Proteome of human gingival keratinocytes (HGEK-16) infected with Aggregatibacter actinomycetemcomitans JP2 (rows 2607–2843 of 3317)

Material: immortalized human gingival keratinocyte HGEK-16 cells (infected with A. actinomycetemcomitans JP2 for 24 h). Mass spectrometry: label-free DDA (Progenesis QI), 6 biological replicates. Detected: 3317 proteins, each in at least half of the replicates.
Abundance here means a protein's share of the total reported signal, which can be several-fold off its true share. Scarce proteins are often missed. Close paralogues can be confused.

| Gene name | Name | Organism | Abundance (ppm) | Found in |
| --- | --- | --- | --- | --- |
| PXDN | Peroxidasin homolog | Homo sapiens | 10 | 6/6 |
| SCC1398_0205725 | Thioredoxin | Aggregatibacter actinomycetemcomitans | 10 | 6/6 |
| WDR36 | WD repeat-containing protein 36 | Homo sapiens | 10 | 6/6 |
| EXOC4 | Exocyst complex component 4 | Homo sapiens | 10 | 6/6 |
| MRPL38 | Large ribosomal subunit protein mL38 | Homo sapiens | 10 | 6/6 |
| FLNC | Filamin-C | Homo sapiens | 10 | 6/6 |
| VSNL1 | Visinin-like protein 1 | Homo sapiens | 10 | 6/6 |
| NOL10 | Nucleolar protein 10 | Homo sapiens | 10 | 6/6 |
| RO60 | RNA-binding protein RO60 | Homo sapiens | 10 | 6/6 |
| METTL3 | N(6)-adenosine-methyltransferase catalytic subunit METTL3 | Homo sapiens | 10 | 6/6 |
| TRA2A | Transformer-2 protein homolog alpha | Homo sapiens | 10 | 6/6 |
| CDK9 | Cyclin-dependent kinase 9 | Homo sapiens | 10 | 6/6 |
| UBLCP1 | Ubiquitin-like domain-containing CTD phosphatase 1 | Homo sapiens | 10 | 6/6 |
| BRD4 | Bromodomain-containing protein 4 | Homo sapiens | 10 | 6/6 |
| deoD | Purine nucleoside phosphorylase DeoD-type | Aggregatibacter actinomycetemcomitans | 10 | 6/6 |
| UBR7 | Putative E3 ubiquitin-protein ligase UBR7 | Homo sapiens | 10 | 6/6 |
| GRIPAP1 | GRIP1-associated protein 1 | Homo sapiens | 10 | 6/6 |
| RGPD5/RGPD8 | RANBP2-like and GRIP domain-containing protein 5/6 | Homo sapiens | 10 | 6/6 |
| ROCK1 | Rho-associated protein kinase 1 | Homo sapiens | 10 | 6/6 |
| GGA2 | ADP-ribosylation factor-binding protein GGA2 | Homo sapiens | 10 | 6/6 |
| PPWD1 | Peptidylprolyl isomerase domain and WD repeat-containing protein 1 | Homo sapiens | 10 | 6/6 |
| GFUS | GDP-L-fucose synthase | Homo sapiens | 10 | 6/6 |
| ABRAXAS2 | BRISC complex subunit Abraxas 2 | Homo sapiens | 10 | 6/6 |
| BET1 | BET1 homolog | Homo sapiens | 10 | 6/6 |
| PHLDB2 | Pleckstrin homology-like domain family B member 2 | Homo sapiens | 10 | 6/6 |
| CDC42BPB | Serine/threonine-protein kinase MRCK beta | Homo sapiens | 10 | 6/6 |
| LPCAT2 | Lysophosphatidylcholine acyltransferase 2 | Homo sapiens | 10 | 6/6 |
| SEC24B | Protein transport protein Sec24B | Homo sapiens | 10 | 6/6 |
| SLC12A4 | Solute carrier family 12 member 4 | Homo sapiens | 10 | 6/6 |
| RAD21 | Double-strand-break repair protein rad21 homolog | Homo sapiens | 10 | 6/6 |
| CRLF3 | Cytokine receptor-like factor 3 | Homo sapiens | 10 | 6/6 |
| UAP1L1 | UDP-N-acetylhexosamine pyrophosphorylase-like protein 1 | Homo sapiens | 10 | 6/6 |
| ADJ80_09135 | Uncharacterized protein | Aggregatibacter actinomycetemcomitans | 10 | 6/6 |
| WDHD1 | WD repeat and HMG-box DNA-binding protein 1 | Homo sapiens | 10 | 6/6 |
| DVL2 | Segment polarity protein dishevelled homolog DVL-2 | Homo sapiens | 10 | 6/6 |
| CBWD2 | COBW domain-containing protein 2 | Homo sapiens | 9.9 | 6/6 |
| FOXK1 | Forkhead box protein K1 | Homo sapiens | 9.9 | 6/6 |
| NOL3 | Nucleolar protein 3 | Homo sapiens | 9.9 | 6/6 |
| AKR1B1 | Aldo-keto reductase family 1 member B1 | Homo sapiens | 9.9 | 6/6 |
| MMS19 | MMS19 nucleotide excision repair protein homolog | Homo sapiens | 9.9 | 6/6 |
| MRPS35 | Small ribosomal subunit protein mS35 | Homo sapiens | 9.9 | 6/6 |
| NEK9 | Serine/threonine-protein kinase Nek9 | Homo sapiens | 9.9 | 6/6 |
| CNOT1 | CCR4-NOT transcription complex subunit 1 | Homo sapiens | 9.9 | 6/6 |
| ANKRD17 | Ankyrin repeat domain-containing protein 17 | Homo sapiens | 9.9 | 6/6 |
| GOLM1 | Golgi membrane protein 1 | Homo sapiens | 9.8 | 6/6 |
| SPAG7 | Sperm-associated antigen 7 | Homo sapiens | 9.8 | 6/6 |
| ADJ80_04650 | Superoxide dismutase | Aggregatibacter actinomycetemcomitans | 9.8 | 6/6 |
| ANKLE2 | Ankyrin repeat and LEM domain-containing protein 2 | Homo sapiens | 9.8 | 6/6 |
| SIRT5 | NAD-dependent protein deacylase sirtuin-5, mitochondrial | Homo sapiens | 9.7 | 6/6 |
| ZC3H14 | Zinc finger CCCH domain-containing protein 14 | Homo sapiens | 9.7 | 6/6 |
| uraH | 5-hydroxyisourate hydrolase | Aggregatibacter actinomycetemcomitans | 9.7 | 6/6 |
| CDK5RAP3 | CDK5 regulatory subunit-associated protein 3 | Homo sapiens | 9.6 | 6/6 |
| AASDHPPT | L-aminoadipate-semialdehyde dehydrogenase-phosphopantetheinyl transferase | Homo sapiens | 9.6 | 6/6 |
| AACS | Acetoacetyl-CoA synthetase | Homo sapiens | 9.6 | 6/6 |
| CDK4 | Cyclin-dependent kinase 4 | Homo sapiens | 9.6 | 6/6 |
| PIP4K2A | Phosphatidylinositol 5-phosphate 4-kinase type-2 alpha | Homo sapiens | 9.6 | 6/6 |
| PLXNB2 | Plexin-B2 | Homo sapiens | 9.6 | 6/6 |
| DNAJC2 | DnaJ homolog subfamily C member 2 | Homo sapiens | 9.5 | 6/6 |
| PTCD3 | Small ribosomal subunit protein mS39 | Homo sapiens | 9.5 | 6/6 |
| RBMXL1 | RNA binding motif protein, X-linked-like-1 | Homo sapiens | 9.5 | 6/6 |
| WASH6P | WAS protein family homolog 6 | Homo sapiens | 9.5 | 6/6 |
| CDK11A/CDK11B | Cyclin-dependent kinase 11A | Homo sapiens | 9.5 | 6/6 |
| TNPO2 | Transportin-2 | Homo sapiens | 9.5 | 6/6 |
| MBNL1 | Muscleblind-like protein 1 | Homo sapiens | 9.5 | 6/6 |
| DDX24 | ATP-dependent RNA helicase DDX24 | Homo sapiens | 9.5 | 6/6 |
| ADJ80_11075 | Phospholipid-binding protein MlaC | Aggregatibacter actinomycetemcomitans | 9.4 | 6/6 |
| CYP51A1 | Lanosterol 14-alpha demethylase | Homo sapiens | 9.4 | 6/6 |
| DDX23 | Probable ATP-dependent RNA helicase DDX23 | Homo sapiens | 9.4 | 6/6 |
| DDX3Y | ATP-dependent RNA helicase DDX3Y | Homo sapiens | 9.4 | 6/6 |
| C1D | Nuclear nucleic acid-binding protein C1D | Homo sapiens | 9.3 | 6/6 |
| RER1 | Protein RER1 | Homo sapiens | 9.3 | 6/6 |
| CKAP2 | Cytoskeleton-associated protein 2 | Homo sapiens | 9.3 | 6/6 |
| RCL1 | RNA 3'-terminal phosphate cyclase-like protein | Homo sapiens | 9.3 | 6/6 |
| YIPF3 | Protein YIPF3 | Homo sapiens | 9.3 | 6/6 |
| SARS2 | Serine--tRNA ligase, mitochondrial | Homo sapiens | 9.3 | 6/6 |
| ECHDC1 | Ethylmalonyl-CoA decarboxylase | Homo sapiens | 9.2 | 6/6 |
| RRP1B | Ribosomal RNA processing protein 1 homolog B | Homo sapiens | 9.2 | 6/6 |
| NMNAT1 | Nicotinamide/nicotinic acid mononucleotide adenylyltransferase 1 | Homo sapiens | 9.2 | 6/6 |
| DCTN3 | Dynactin subunit 3 | Homo sapiens | 9.1 | 6/6 |
| TMED5 | Transmembrane emp24 domain-containing protein 5 | Homo sapiens | 9.1 | 6/6 |
| PDCL3 | Phosducin-like protein 3 | Homo sapiens | 9.1 | 6/6 |
| MRPS5 | Small ribosomal subunit protein uS5m | Homo sapiens | 9.1 | 6/6 |
| PRPF4B | Serine/threonine-protein kinase PRP4 homolog | Homo sapiens | 9.1 | 6/6 |
| SIRPA/SIRPG | Tyrosine-protein phosphatase non-receptor type substrate 1 | Homo sapiens | 9.1 | 6/6 |
| ZGPAT | Zinc finger CCCH-type with G patch domain-containing protein | Homo sapiens | 9.1 | 6/6 |
| NFS1 | Cysteine desulfurase | Homo sapiens | 9.1 | 6/6 |
| ACT75_02545 | Porin | Aggregatibacter actinomycetemcomitans | 9.1 | 6/6 |
| THOC6 | THO complex subunit 6 | Homo sapiens | 9.1 | 6/6 |
| GEMIN4 | Gem-associated protein 4 | Homo sapiens | 9 | 6/6 |
| EIF2B4 | Translation initiation factor eIF2B subunit delta | Homo sapiens | 9 | 6/6 |
| LAS1L | Ribosomal biogenesis protein LAS1L | Homo sapiens | 9 | 6/6 |
| FAM210A | Protein FAM210A | Homo sapiens | 9 | 6/6 |
| PRKACA/PRKACB | cAMP-dependent protein kinase catalytic subunit alpha | Homo sapiens | 9 | 6/6 |
| CD2AP | CD2-associated protein | Homo sapiens | 9 | 6/6 |
| HMBS | Porphobilinogen deaminase | Homo sapiens | 8.9 | 6/6 |
| MTMR6 | Phosphatidylinositol-3,5-bisphosphate 3-phosphatase MTMR6 | Homo sapiens | 8.9 | 6/6 |
| PALM2-AKAP2 | PALM2-AKAP2 readthrough | Homo sapiens | 8.9 | 6/6 |
| GRN | Progranulin | Homo sapiens | 8.9 | 6/6 |
| PDS5B | Sister chromatid cohesion protein PDS5 homolog B | Homo sapiens | 8.9 | 6/6 |
| ARL8A | ADP-ribosylation factor-like protein 8A | Homo sapiens | 8.8 | 6/6 |
| HLA-E | HLA class I histocompatibility antigen, alpha chain E | Homo sapiens | 8.8 | 6/6 |
| SUN1 | SUN domain-containing protein 1 | Homo sapiens | 8.8 | 6/6 |
| ARL6IP5 | PRA1 family protein 3 | Homo sapiens | 8.8 | 6/6 |
| GNA11 | Guanine nucleotide-binding protein subunit alpha-11 | Homo sapiens | 8.8 | 6/6 |
| FRYL | Protein furry homolog-like | Homo sapiens | 8.8 | 6/6 |
| HRAS | GTPase HRas | Homo sapiens | 8.7 | 6/6 |
| WASF2 | Actin-binding protein WASF2 | Homo sapiens | 8.7 | 6/6 |
| LRRC1 | Leucine-rich repeat-containing protein 1 | Homo sapiens | 8.7 | 6/6 |
| TOR1A | Torsin-1A | Homo sapiens | 8.7 | 6/6 |
| MAN2A1 | Alpha-mannosidase 2 | Homo sapiens | 8.7 | 6/6 |
| LYZ | Lysozyme C | Homo sapiens | 8.7 | 6/6 |
| PTGS1 | Prostaglandin G/H synthase 1 | Homo sapiens | 8.7 | 6/6 |
| MRPS17 | Small ribosomal subunit protein uS17m | Homo sapiens | 8.7 | 6/6 |
| rpsI | 30S ribosomal protein S9 | Aggregatibacter actinomycetemcomitans | 8.6 | 6/6 |
| SNX4 | Sorting nexin-4 | Homo sapiens | 8.6 | 5/6 |
| PHF5A | PHD finger-like domain-containing protein 5A | Homo sapiens | 8.6 | 5/6 |
| ACT75_10665 | PTS sugar transporter | Aggregatibacter actinomycetemcomitans | 8.6 | 6/6 |
| TNIP1 | TNFAIP3-interacting protein 1 | Homo sapiens | 8.6 | 6/6 |
| DHX36 | ATP-dependent DNA/RNA helicase DHX36 | Homo sapiens | 8.6 | 6/6 |
| MASTL | Serine/threonine-protein kinase greatwall | Homo sapiens | 8.5 | 6/6 |
| LANCL2 | LanC-like protein 2 | Homo sapiens | 8.5 | 6/6 |
| DHTKD1 | 2-oxoadipate dehydrogenase complex component E1 | Homo sapiens | 8.5 | 6/6 |
| HPRT1/PRTFDC1 | Hypoxanthine-guanine phosphoribosyltransferase | Homo sapiens | 8.5 | 6/6 |
| NCOA5 | Nuclear receptor coactivator 5 | Homo sapiens | 8.5 | 6/6 |
| WDR33 | pre-mRNA 3' end processing protein WDR33 | Homo sapiens | 8.4 | 6/6 |
| DTX3L | E3 ubiquitin-protein ligase DTX3L | Homo sapiens | 8.4 | 6/6 |
| PDE12 | 2',5'-phosphodiesterase 12 | Homo sapiens | 8.4 | 6/6 |
| CRNKL1 | Crooked neck-like protein 1 | Homo sapiens | 8.4 | 6/6 |
| ADJ80_00620 | ABC transporter substrate-binding protein | Aggregatibacter actinomycetemcomitans | 8.4 | 6/6 |
| IKBKG | NF-kappa-B essential modulator | Homo sapiens | 8.4 | 6/6 |
| PPAN | Suppressor of SWI4 1 homolog | Homo sapiens | 8.4 | 6/6 |
| RABGGTA | Geranylgeranyl transferase type-2 subunit alpha | Homo sapiens | 8.3 | 6/6 |
| CLUH | Clustered mitochondria protein homolog | Homo sapiens | 8.3 | 6/6 |
| DDX60 | Probable ATP-dependent RNA helicase DDX60 | Homo sapiens | 8.3 | 6/6 |
| KRAS | GTPase KRas | Homo sapiens | 8.3 | 6/6 |
| LYN | Tyrosine-protein kinase Lyn | Homo sapiens | 8.2 | 6/6 |
| TFIP11 | Tuftelin-interacting protein 11 | Homo sapiens | 8.2 | 6/6 |
| KPNA4 | Importin subunit alpha-3 | Homo sapiens | 8.2 | 6/6 |
| GALNT3 | Polypeptide N-acetylgalactosaminyltransferase 3 | Homo sapiens | 8.2 | 6/6 |
| GTF3C5 | General transcription factor 3C polypeptide 5 | Homo sapiens | 8.2 | 6/6 |
| RACGAP1 | Rac GTPase-activating protein 1 | Homo sapiens | 8.2 | 6/6 |
| TRIP12 | E3 ubiquitin-protein ligase TRIP12 | Homo sapiens | 8.2 | 6/6 |
| KRT72 | Keratin, type II cytoskeletal 72 | Homo sapiens | 8.1 | 6/6 |
| CASP14 | Caspase-14 | Homo sapiens | 8.1 | 6/6 |
| RNF20 | E3 ubiquitin-protein ligase BRE1A | Homo sapiens | 8.1 | 6/6 |
| PAF1 | RNA polymerase II-associated factor 1 homolog | Homo sapiens | 8.1 | 6/6 |
| CERS6 | Ceramide synthase 6 | Homo sapiens | 8.1 | 6/6 |
| MRPS9 | Small ribosomal subunit protein uS9m | Homo sapiens | 8.1 | 6/6 |
| SGPL1 | Sphingosine-1-phosphate lyase 1 | Homo sapiens | 8.1 | 6/6 |
| PPIG | Peptidyl-prolyl cis-trans isomerase G | Homo sapiens | 8.1 | 6/6 |
| RP2 | Protein XRP2 | Homo sapiens | 8.1 | 6/6 |
| CC2D1A | Coiled-coil and C2 domain-containing protein 1A | Homo sapiens | 8.1 | 6/6 |
| RBM3 | RNA-binding protein 3 | Homo sapiens | 8.1 | 6/6 |
| SART1 | U4/U6.U5 tri-snRNP-associated protein 1 | Homo sapiens | 8.1 | 6/6 |
| PPFIBP1 | Liprin-beta-1 | Homo sapiens | 8 | 6/6 |
| ITPK1 | Inositol-tetrakisphosphate 1-kinase | Homo sapiens | 8 | 6/6 |
| TUFT1 | Tuftelin | Homo sapiens | 8 | 6/6 |
| CTNNBL1 | Beta-catenin-like protein 1 | Homo sapiens | 8 | 6/6 |
| CDK2 | Cyclin-dependent kinase 2 | Homo sapiens | 8 | 6/6 |
| NEDD4L | E3 ubiquitin-protein ligase NEDD4-like | Homo sapiens | 8 | 6/6 |
| ABCF3 | ATP-binding cassette sub-family F member 3 | Homo sapiens | 8 | 6/6 |
| SLC39A10 | Zinc transporter ZIP10 | Homo sapiens | 8 | 6/6 |
| ADJ80_04410 | Competence protein ComE | Aggregatibacter actinomycetemcomitans | 8 | 6/6 |
| BCR | Breakpoint cluster region protein | Homo sapiens | 7.9 | 6/6 |
| MPRIP | Myosin phosphatase Rho-interacting protein | Homo sapiens | 7.9 | 6/6 |
| RTF2 | Replication termination factor 2 | Homo sapiens | 7.9 | 6/6 |
| SCC1398_0204545 | Phosphate acetyltransferase | Aggregatibacter actinomycetemcomitans | 7.9 | 6/6 |
| MRPS7 | Small ribosomal subunit protein uS7m | Homo sapiens | 7.9 | 6/6 |
| DCTN6 | Dynactin subunit 6 | Homo sapiens | 7.8 | 6/6 |
| MRPL28 | Large ribosomal subunit protein bL28m | Homo sapiens | 7.8 | 6/6 |
| SPART | Spartin | Homo sapiens | 7.8 | 6/6 |
| RRAGC | Ras-related GTP-binding protein C | Homo sapiens | 7.8 | 6/6 |
| CUL1 | Cullin-1 | Homo sapiens | 7.8 | 6/6 |
| RAB8B | Ras-related protein Rab-8B | Homo sapiens | 7.8 | 6/6 |
| STIM1 | Stromal interaction molecule 1 | Homo sapiens | 7.8 | 6/6 |
| ACT75_05940 | Amino acid ABC transporter substrate-binding protein | Aggregatibacter actinomycetemcomitans | 7.8 | 6/6 |
| FADS2 | Acyl-CoA 6-desaturase | Homo sapiens | 7.8 | 6/6 |
| RRAGA | Ras-related GTP-binding protein A | Homo sapiens | 7.8 | 6/6 |
| groEL | 60 kDa chaperonin | Aggregatibacter actinomycetemcomitans | 7.8 | 6/6 |
| HOOK1 | Protein Hook homolog 1 | Homo sapiens | 7.7 | 6/6 |
| CLPTM1L | Lipid scramblase CLPTM1L | Homo sapiens | 7.7 | 6/6 |
| UFSP2 | Ufm1-specific protease 2 | Homo sapiens | 7.7 | 6/6 |
| WNK1 | Serine/threonine-protein kinase WNK1 | Homo sapiens | 7.7 | 6/6 |
| PNKP | Bifunctional polynucleotide phosphatase/kinase | Homo sapiens | 7.7 | 6/6 |
| CRYAB | Alpha-crystallin B chain | Homo sapiens | 7.7 | 6/6 |
| ADJ80_00895 | Iron ABC transporter substrate-binding protein | Aggregatibacter actinomycetemcomitans | 7.7 | 6/6 |
| STXBP3 | Syntaxin-binding protein 3 | Homo sapiens | 7.7 | 6/6 |
| KLC2 | Kinesin light chain 2 | Homo sapiens | 7.7 | 6/6 |
| IMPDH1 | Inosine-5'-monophosphate dehydrogenase 1 | Homo sapiens | 7.6 | 6/6 |
| GTF2B | Transcription initiation factor IIB | Homo sapiens | 7.6 | 6/6 |
| CARS2 | Probable cysteine--tRNA ligase, mitochondrial | Homo sapiens | 7.6 | 6/6 |
| DOCK9 | Dedicator of cytokinesis protein 9 | Homo sapiens | 7.6 | 6/6 |
| ACBD5 | Acyl-CoA-binding domain-containing protein 5 | Homo sapiens | 7.6 | 6/6 |
| FHOD1 | FH1/FH2 domain-containing protein 1 | Homo sapiens | 7.6 | 6/6 |
| rplN | 50S ribosomal protein L14 | Aggregatibacter actinomycetemcomitans | 7.5 | 6/6 |
| NAA30 | N-alpha-acetyltransferase 30 | Homo sapiens | 7.5 | 6/6 |
| LRRFIP2 | Leucine-rich repeat flightless-interacting protein 2 | Homo sapiens | 7.5 | 6/6 |
| SUPT6H | Transcription elongation factor SPT6 | Homo sapiens | 7.5 | 6/6 |
| CBL | E3 ubiquitin-protein ligase CBL | Homo sapiens | 7.5 | 6/6 |
| UBA5 | Ubiquitin-like modifier-activating enzyme 5 | Homo sapiens | 7.5 | 6/6 |
| PPP2R5D | Serine/threonine-protein phosphatase 2A 56 kDa regulatory subunit delta isoform | Homo sapiens | 7.5 | 6/6 |
| C5orf51 | UPF0600 protein C5orf51 | Homo sapiens | 7.4 | 6/6 |
| ERGIC3 | Endoplasmic reticulum-Golgi intermediate compartment protein 3 | Homo sapiens | 7.4 | 6/6 |
| KIFC1 | Kinesin-like protein KIFC1 | Homo sapiens | 7.4 | 6/6 |
| MAGT1 | Dolichyl-diphosphooligosaccharide--protein glycosyltransferase subunit MAGT1 | Homo sapiens | 7.4 | 6/6 |
| COG7 | Conserved oligomeric Golgi complex subunit 7 | Homo sapiens | 7.4 | 6/6 |
| PPIL4 | Peptidyl-prolyl cis-trans isomerase-like 4 | Homo sapiens | 7.3 | 6/6 |
| PRKAG1 | 5'-AMP-activated protein kinase subunit gamma-1 | Homo sapiens | 7.3 | 6/6 |
| rpoA | DNA-directed RNA polymerase subunit alpha | Aggregatibacter actinomycetemcomitans | 7.3 | 6/6 |
| KRR1 | KRR1 small subunit processome component homolog | Homo sapiens | 7.3 | 6/6 |
| SERPINB3 | Serpin B3 | Homo sapiens | 7.3 | 6/6 |
| NDUFB5 | NADH dehydrogenase [ubiquinone] 1 beta subcomplex subunit 5, mitochondrial | Homo sapiens | 7.3 | 6/6 |
| WDR55 | WD repeat-containing protein 55 | Homo sapiens | 7.3 | 6/6 |
| SCRIB | Protein scribble homolog | Homo sapiens | 7.2 | 6/6 |
| RAB43/ARHGEF17 | Ras-related protein Rab-43 | Homo sapiens | 7.2 | 6/6 |
| GATAD2B | Transcriptional repressor p66-beta | Homo sapiens | 7.2 | 6/6 |
| SEMG1 | Semenogelin-1 | Homo sapiens | 7.2 | 6/6 |
| TBC1D2 | TBC1 domain family member 2A | Homo sapiens | 7.2 | 6/6 |
| CUSTOS | Protein CUSTOS | Homo sapiens | 7.2 | 6/6 |
| BMS1 | Ribosome biogenesis protein BMS1 homolog | Homo sapiens | 7.1 | 6/6 |
| PISD | Phosphatidylserine decarboxylase proenzyme, mitochondrial | Homo sapiens | 7.1 | 6/6 |
| ADD1 | Alpha-adducin | Homo sapiens | 7.1 | 6/6 |
| STRN3 | Striatin-3 | Homo sapiens | 7.1 | 6/6 |
| GSTT2/GSTT2B | Glutathione S-transferase theta-2 | Homo sapiens | 7.1 | 6/6 |
| BRCC3 | Lys-63-specific deubiquitinase BRCC36 | Homo sapiens | 7.1 | 6/6 |
| GNL2 | Nucleolar GTP-binding protein 2 | Homo sapiens | 7 | 6/6 |
| KDM1A | Lysine-specific histone demethylase 1A | Homo sapiens | 7 | 6/6 |
| PPP4R3A | Serine/threonine-protein phosphatase 4 regulatory subunit 3A | Homo sapiens | 7 | 6/6 |
| PAPOLA | Poly(A) polymerase alpha | Homo sapiens | 7 | 6/6 |
| ANKHD1 | Ankyrin repeat and KH domain-containing protein 1 | Homo sapiens | 6.9 | 6/6 |
| BCAT2 | Branched-chain-amino-acid aminotransferase, mitochondrial | Homo sapiens | 6.9 | 6/6 |
| NXT1/NXT2 | NTF2-related export protein 1 | Homo sapiens | 6.9 | 6/6 |
| BOLA1 | BolA-like protein 1 | Homo sapiens | 6.9 | 6/6 |
| CUL5 | Cullin-5 | Homo sapiens | 6.9 | 6/6 |
| NUDT15 | Nucleotide triphosphate diphosphatase NUDT15 | Homo sapiens | 6.9 | 5/6 |
| PPP6R1 | Serine/threonine-protein phosphatase 6 regulatory subunit 1 | Homo sapiens | 6.9 | 6/6 |
| PPP4R2 | Serine/threonine-protein phosphatase 4 regulatory subunit 2 | Homo sapiens | 6.9 | 6/6 |